Title: PC O-18:0_20:3

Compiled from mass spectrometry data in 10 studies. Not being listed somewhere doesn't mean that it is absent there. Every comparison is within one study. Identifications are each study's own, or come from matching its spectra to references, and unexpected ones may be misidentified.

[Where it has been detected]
blood plasma (Homo sapiens)	4 studies
whole body (Haemonchus contortus)	1 study
subcutaneous adipose tissue (Homo sapiens)	1 study
visceral adipose tissue (Homo sapiens)	1 study
A549 cells (Homo sapiens)	1 study
A549 cells (Homo sapiens with Rickettsia parkeri)	1 study
RCC4 cells (Homo sapiens)	1 study
CD8+ T cells (Mus musculus)	1 study

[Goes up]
plasma of female mice with experimental autoimmune encephalomyelitis | lauric acid-rich diet vs normal chow, both with vehicle | 2.7x (n=9)

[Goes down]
activated OT-I CD8+ T cells from mice expanded in culture | phosphoethanolamine (1 day) vs control medium | 5.9x (n=5)
activated OT-I CD8+ T cells from mice expanded in culture | phosphoethanolamine (3 days) vs control medium | 8.8x (n=5)
activated OT-I CD8+ T cells from mice expanded in culture | phosphoethanolamine (5 days) vs control medium | 10x (n=5)